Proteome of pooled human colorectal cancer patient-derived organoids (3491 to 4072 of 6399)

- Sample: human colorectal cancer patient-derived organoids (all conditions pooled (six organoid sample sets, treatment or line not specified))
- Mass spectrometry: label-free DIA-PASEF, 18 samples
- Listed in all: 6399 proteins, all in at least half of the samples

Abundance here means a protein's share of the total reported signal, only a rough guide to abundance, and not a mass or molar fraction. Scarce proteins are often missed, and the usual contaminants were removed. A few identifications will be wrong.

CCNL1: 41 ppm; MLKL: 41 ppm; TAF10: 41 ppm; STX7: 41 ppm; GTF3C4: 41 ppm; NELFCD: 41 ppm; OSGEP: 41 ppm; HPF1: 41 ppm; DGUOK: 41 ppm; HSD17B8: 41 ppm; UBE2Q1: 41 ppm; VPS39: 41 ppm; RIMOC1: 41 ppm; ARHGEF10L: 41 ppm; RAVER2: 41 ppm; UBR3: 41 ppm; SDF2L1: 41 ppm; NT5DC2: 41 ppm; WAPL: 41 ppm; USP11: 41 ppm; MAP3K5: 41 ppm; GID8: 41 ppm; EP400: 41 ppm; LAS1L: 41 ppm; ECE1: 41 ppm; LIMS1: 41 ppm; BICDL2: 41 ppm.
NKIRAS2: 40 ppm; PTP4A1: 40 ppm; SDAD1: 40 ppm; PIR: 40 ppm; JAGN1: 40 ppm; PSTPIP2: 40 ppm; CRIP1: 40 ppm; OSBPL1A: 40 ppm; CDH3: 40 ppm; NDC1: 40 ppm; FAM118A: 40 ppm; KLK10: 40 ppm; ECSIT: 40 ppm; TMEM161A: 40 ppm; PRKCD: 40 ppm; VPS35L: 40 ppm; HDGFL2: 40 ppm; RICTOR: 40 ppm; YME1L1: 40 ppm; HSF1: 40 ppm; PHKA2: 40 ppm; ATAD2: 40 ppm; EIF4E2: 40 ppm; CLIP2: 40 ppm; TRAPPC8: 40 ppm; MRPS30: 40 ppm; MORF4L1: 40 ppm.
SYBU: 40 ppm; COPS7B: 40 ppm; RNF20: 40 ppm; SEPTIN8: 40 ppm; PRIM1: 40 ppm; CNOT10: 40 ppm; KPNA6: 40 ppm; PRPF3: 40 ppm; POP7: 40 ppm; PLD1: 40 ppm; UBE3A: 40 ppm; SDR39U1: 40 ppm; ATAD3C: 40 ppm; TAX1BP1: 40 ppm; PI4KB: 40 ppm; NUBP2: 40 ppm; SMYD5: 40 ppm; GALK2: 40 ppm; STRIP1: 40 ppm; DENND2D: 40 ppm; SUN1: 40 ppm; WARS2: 40 ppm; TAP2: 40 ppm; ARAF: 40 ppm; NUDT16: 40 ppm; OTUD6B: 40 ppm; BRD3: 40 ppm.
DOHH: 40 ppm; CCNH: 40 ppm; ATG4B: 40 ppm; LCMT1: 40 ppm; TIMM8B: 40 ppm; TTI1: 40 ppm; GGA1: 39 ppm; APOBEC3F: 39 ppm; CBL: 39 ppm; HABP4: 39 ppm; PDF: 39 ppm; NUP153: 39 ppm; STBD1: 39 ppm; ASH2L: 39 ppm; TMED1: 39 ppm; CYP2J2: 39 ppm; MDC1: 39 ppm; PLEKHA2: 39 ppm; ATP5F1D: 39 ppm; RPS6KB1: 39 ppm; SLC33A1: 39 ppm; PDZD8: 39 ppm; DTNBP1: 39 ppm; TBK1: 39 ppm; LSG1: 39 ppm; FAM169A: 39 ppm; KIF3B: 39 ppm.
ALDH1L1: 39 ppm; WDR89: 39 ppm; DNAAF10: 39 ppm; LYN: 39 ppm; ANKRD13A: 39 ppm; KAT7: 39 ppm; BRD4: 39 ppm; HSD11B2: 39 ppm; MVB12A: 39 ppm; PPP4R3A: 39 ppm; FAM89A: 39 ppm; DGKA: 39 ppm; ESRRA: 39 ppm; PELO: 39 ppm; AKAP13: 39 ppm; AIFM2: 39 ppm; ARIH1: 39 ppm; PHF2: 39 ppm; HAX1: 39 ppm; MROH1: 39 ppm; ANAPC7: 39 ppm; HDAC3: 39 ppm; DHX16: 39 ppm; AARS2: 39 ppm; UNG: 39 ppm; DECR2: 39 ppm; LRRC8A: 39 ppm.
HIKESHI: 39 ppm; LUC7L: 39 ppm; LRSAM1: 39 ppm; RAP2C: 39 ppm; GTPBP3: 39 ppm; ATPAF2: 39 ppm; SMARCE1: 38 ppm; SBNO1: 38 ppm; ASMTL: 38 ppm; DPAGT1: 38 ppm; RAB32: 38 ppm; AARSD1: 38 ppm; GRIPAP1: 38 ppm; CHMP3: 38 ppm; FOCAD: 38 ppm; GSTT1: 38 ppm; ELMO3: 38 ppm; ASPSCR1: 38 ppm; SLC25A19: 38 ppm; LIPA: 38 ppm; PIK3C2B: 38 ppm; NSMAF: 38 ppm; PPP1R13L: 38 ppm; TAOK1: 38 ppm; SORL1: 38 ppm; IRF2BP1: 38 ppm; FABP6: 38 ppm.
HEMK2: 38 ppm; VAMP7: 38 ppm; PARP14: 38 ppm; ATP11B: 38 ppm; ZC2HC1A: 38 ppm; HACL1: 38 ppm; RRP9: 38 ppm; SRCAP: 38 ppm; BRAT1: 38 ppm; ADIRF: 38 ppm; NPNT: 38 ppm; ATRX: 38 ppm; SPRYD4: 38 ppm; FUT8: 38 ppm; ASF1A: 38 ppm; DHRS4: 38 ppm; DNAJA4: 38 ppm; LAMB3: 38 ppm; POLR3E: 38 ppm; ATP6AP1: 38 ppm; CSNK1G3: 38 ppm; TP53I11: 38 ppm; CANT1: 38 ppm; SMG8: 38 ppm; UPF3B: 38 ppm; CRELD2: 38 ppm; MICAL2: 38 ppm.
MAD2L1: 38 ppm; TNFAIP2: 38 ppm; PLS3: 38 ppm; IMP3: 38 ppm; PAF1: 38 ppm; HMGCS2: 38 ppm; UPF2: 38 ppm; GTF2B: 38 ppm; VPS51: 38 ppm; ZNRD2: 38 ppm; RMND1: 37 ppm; ARHGEF2: 37 ppm; DDX19A: 37 ppm; CWC22: 37 ppm; RNF128: 37 ppm; EMSY: 37 ppm; WDR48: 37 ppm; GSTT2/GSTT2B: 37 ppm; MTA3: 37 ppm; PSMB9: 37 ppm; SREK1: 37 ppm; TXNDC9: 37 ppm; CBLL1: 37 ppm; AFTPH: 37 ppm; SPC24: 37 ppm; UTP6: 37 ppm; TAF9: 37 ppm.
TFCP2: 37 ppm; MED14: 37 ppm; SRC: 37 ppm; GPRC5A: 37 ppm; FBXO22: 37 ppm; MT2A/MT1G/MT1X: 37 ppm; GGCX: 37 ppm; AGPAT5: 37 ppm; NEK7: 37 ppm; NPTN: 37 ppm; SLC5A6: 37 ppm; GLCE: 37 ppm; METTL3: 37 ppm; FN3KRP: 37 ppm; PBRM1: 37 ppm; NDUFAF1: 37 ppm; PKN1: 37 ppm; NDUFAF7: 37 ppm; NUCKS1: 37 ppm; SH3GLB1: 37 ppm; SLMAP: 37 ppm; NCDN: 37 ppm; TMEM201: 37 ppm; SCAF1: 37 ppm; XYLB: 37 ppm; ABCC4: 37 ppm; UCKL1: 37 ppm.
GUSB: 37 ppm; SLC16A3: 37 ppm; RBM10: 37 ppm; SFXN3: 37 ppm; MRPL22: 37 ppm; KLC2: 37 ppm; C17orf75: 37 ppm; MAGED2: 37 ppm; RABEP1: 37 ppm; PIN1: 37 ppm; PARN: 37 ppm; SQLE: 37 ppm; ARL2: 37 ppm; TRAPPC2/TRAPPC2B: 37 ppm; KIF1B: 37 ppm; CPSF4: 37 ppm; STX18: 37 ppm; RBM4: 37 ppm; TXNL4A: 37 ppm; LLPH: 37 ppm; TGOLN2: 37 ppm; PLCB4: 37 ppm; ITPRID2: 36 ppm; SCCPDH: 36 ppm; DNMBP: 36 ppm; DDX55: 36 ppm; SDSL: 36 ppm.
HMGN5: 36 ppm; TRAF5: 36 ppm; KIF3A: 36 ppm; TP53RK: 36 ppm; SNX27: 36 ppm; VPS37A: 36 ppm; BSDC1: 36 ppm; PPIL2: 36 ppm; UBAC1: 36 ppm; MT-CO2: 36 ppm; SLC25A22: 36 ppm; HTT: 36 ppm; SYVN1: 36 ppm; MAOB: 36 ppm; SLC39A10: 36 ppm; UBA5: 36 ppm; AUH: 36 ppm; NHSL1: 36 ppm; TRIM24: 36 ppm; CWF19L1: 36 ppm; RRP7A: 36 ppm; UBE2G2: 36 ppm; ACP2: 36 ppm; CCNT1: 36 ppm; CDKN2AIP: 36 ppm; TRAF6: 36 ppm; SWAP70: 36 ppm.
STK25: 36 ppm; ELOVL1: 36 ppm; NUDT12: 36 ppm; RRP15: 36 ppm; PLEKHG3: 36 ppm; RAPH1: 36 ppm; AIF1L: 36 ppm; ABI2: 36 ppm; NOP9: 36 ppm; ZNF24: 36 ppm; KDM5C: 36 ppm; PCBD2: 36 ppm; COQ10B: 36 ppm; CDK4: 36 ppm; TMF1: 36 ppm; CA12: 36 ppm; RGS10: 36 ppm; PAPSS2: 36 ppm; CHD6: 36 ppm; MICU2: 36 ppm; CERT1: 36 ppm; ADPRS: 36 ppm; MGLL: 36 ppm; MAU2: 36 ppm; PAXBP1: 36 ppm; PAWR: 36 ppm; NUB1: 36 ppm.
DCTN6: 36 ppm; DMAC2L: 36 ppm; TRIR: 36 ppm; GTF2H4: 36 ppm; RNASEH2C: 36 ppm; POLR2G: 36 ppm; MRPL9: 36 ppm; NEMF: 36 ppm; STK10: 36 ppm; GALNT4: 36 ppm; HECA: 36 ppm; MTPAP: 36 ppm; THADA: 36 ppm; RIPK3: 36 ppm; FRG1: 35 ppm; DICER1: 35 ppm; GAN: 35 ppm; MANBA: 35 ppm; UROD: 35 ppm; INTS12: 35 ppm; AGO1: 35 ppm; COL6A1: 35 ppm; FOXRED1: 35 ppm; RBM15: 35 ppm; CINP: 35 ppm; SH3GL1: 35 ppm; CCDC50: 35 ppm.
HIP1: 35 ppm; SLC12A7: 35 ppm; SATB1: 35 ppm; STK3: 35 ppm; ARSA: 35 ppm; CTU1: 35 ppm; SUZ12: 35 ppm; CENPB: 35 ppm; STAP2: 35 ppm; PRUNE1: 35 ppm; RRAGC: 35 ppm; POLE: 35 ppm; OGA: 35 ppm; RHEB: 35 ppm; MT-ND5: 35 ppm; FASTKD1: 35 ppm; EXD2: 35 ppm; FYCO1: 35 ppm; ME3: 35 ppm; PARG: 35 ppm; MAPK8IP3: 35 ppm; PNPLA4: 35 ppm; ARHGDIB: 35 ppm; LARP7: 35 ppm; RANBP9: 35 ppm; NDUFS7: 35 ppm; PLBD1: 35 ppm.
CEP43: 35 ppm; GPC4: 35 ppm; EVPL: 35 ppm; ATP8B1: 35 ppm; TCAF1: 35 ppm; PPP4R1: 35 ppm; MCAT: 35 ppm; MAN1A2: 35 ppm; GTF3C2: 35 ppm; NCK1: 35 ppm; POLR3A: 35 ppm; TRIM26: 35 ppm; PATJ: 35 ppm; TFB2M: 35 ppm; RAB2B: 35 ppm; DGAT1: 35 ppm; SLFN5: 35 ppm; TTC9C: 35 ppm; GDPD3: 35 ppm; SLC26A6: 35 ppm; CNOT3: 35 ppm; MICAL3: 35 ppm; MTHFS: 34 ppm; LARS2: 34 ppm; WDR45: 34 ppm; MAN1B1: 34 ppm; EXOC6: 34 ppm.
PRKD3: 34 ppm; PPAN: 34 ppm; PIK3CB: 34 ppm; ATG9A: 34 ppm; NFRKB: 34 ppm; GFM2: 34 ppm; PEX26: 34 ppm; CLK1: 34 ppm; COMMD4: 34 ppm; TIMP1: 34 ppm; TERF2: 34 ppm; GCNT3: 34 ppm; CTNNBIP1: 34 ppm; PPP4C: 34 ppm; LMCD1: 34 ppm; MSN: 34 ppm; TOM1L2: 34 ppm; PPIL4: 34 ppm; IK: 34 ppm; ZFAND1: 34 ppm; OSCP1: 34 ppm; EFNB1: 34 ppm; PRCC: 34 ppm; LONP2: 34 ppm; RETREG3: 34 ppm; PRRC2C: 34 ppm; TRUB1: 34 ppm.
WDR37: 34 ppm; IDUA: 34 ppm; ANO10: 34 ppm; LPCAT4: 34 ppm; CCDC90B: 34 ppm; ZMYND8: 34 ppm; DAPK3: 34 ppm; HSD17B7: 34 ppm; ATG7: 34 ppm; PLA2G15: 34 ppm; ARAP1: 34 ppm; GATAD2A: 34 ppm; BCKDK: 34 ppm; TNS3: 34 ppm; AFG2A: 34 ppm; FCF1: 34 ppm; NRM: 34 ppm; SCYL1: 34 ppm; FMNL2: 34 ppm; AHDC1: 34 ppm; POLA1: 34 ppm; CES1P1: 34 ppm; EOGT: 34 ppm; ABRAXAS2: 33 ppm; ATXN2: 33 ppm; LTV1: 33 ppm; VCPIP1: 33 ppm.
POLDIP3: 33 ppm; UBE2L6: 33 ppm; ZMAT2: 33 ppm; PLCD3: 33 ppm; PFKFB4: 33 ppm; CWC27: 33 ppm; ALKBH5: 33 ppm; GNAQ: 33 ppm; RANBP10: 33 ppm; MRGBP: 33 ppm; CD82: 33 ppm; ANLN: 33 ppm; MRPS18C: 33 ppm; SYF2: 33 ppm; CRLF3: 33 ppm; CFAP20: 33 ppm; GBA1: 33 ppm; GLT8D1: 33 ppm; MED24: 33 ppm; SMOC2: 33 ppm; ANTXR2: 33 ppm; CARS2: 33 ppm; RPF1: 33 ppm; ELP4: 33 ppm; ADAM9: 33 ppm; CDC27: 33 ppm; AP1S1: 33 ppm.
TPBG: 33 ppm; MAK16: 33 ppm; CARNMT1: 33 ppm; CIC: 33 ppm; MCMBP: 33 ppm; TUBGCP4: 33 ppm; EMC4: 33 ppm; SIGIRR: 33 ppm; GALNT5: 33 ppm; COA1: 33 ppm; ATAD3B: 33 ppm; PECR: 33 ppm; THEM4: 33 ppm; ABCB10: 33 ppm; PDRG1: 33 ppm; DNAJB6: 33 ppm; SNF8: 33 ppm; FLYWCH2: 33 ppm; IBA57: 33 ppm; STAM2: 33 ppm; VTI1B: 33 ppm; PPFIBP2: 33 ppm; STX6: 33 ppm; TRMU: 33 ppm; ACAP2: 33 ppm; GRSF1: 33 ppm; GTF2H1: 33 ppm.
EPS8L1: 33 ppm; WDR45B: 33 ppm; SAP30: 33 ppm; GALNT1: 33 ppm; RDH14: 33 ppm; TFDP1: 33 ppm; WDR4: 33 ppm; AAAS: 33 ppm; HNF4A: 33 ppm; SCPEP1: 33 ppm; IMP4: 33 ppm; WDR55: 33 ppm; WDR13: 33 ppm; USP8: 33 ppm; ENPP4: 33 ppm; TUBGCP6: 33 ppm; TMEM63A: 33 ppm; CAMSAP3: 33 ppm; SMAD3: 32 ppm; TRADD: 32 ppm; PRPF38A: 32 ppm; SNX8: 32 ppm; PTDSS2: 32 ppm; INTS4: 32 ppm; ARID1B: 32 ppm; IRF6: 32 ppm; PIK3R1: 32 ppm.
FGD4: 32 ppm; NBN: 32 ppm; INTS8: 32 ppm; LRRC57: 32 ppm; UBXN6: 32 ppm; EFR3A: 32 ppm; EHF: 32 ppm; MIA2: 32 ppm; DHX38: 32 ppm; RPP38: 32 ppm; RNMT: 32 ppm; TMEM263: 32 ppm; CDKN2A: 32 ppm; GGT7: 32 ppm; MED12: 32 ppm; SDCBP: 32 ppm; PPIP5K2: 32 ppm; ZC3H4: 32 ppm; RNF170: 32 ppm; GUK1: 32 ppm; PIP4K2A: 32 ppm; FAM234A: 32 ppm; MAST1: 32 ppm; ABHD16A: 32 ppm; TLK2: 32 ppm; SLC35B2: 32 ppm; LRATD2: 32 ppm.
PGS1: 32 ppm; NIPBL: 32 ppm; OXR1: 32 ppm; MFSD10: 32 ppm; TIMM10: 32 ppm; SOWAHC: 32 ppm; PQBP1: 32 ppm; UBR1: 32 ppm; XAB2: 32 ppm; NFIX: 32 ppm; KYAT1: 32 ppm; TAOK3: 32 ppm; MMTAG2: 32 ppm; NOX1: 32 ppm; PIP4K2B: 32 ppm.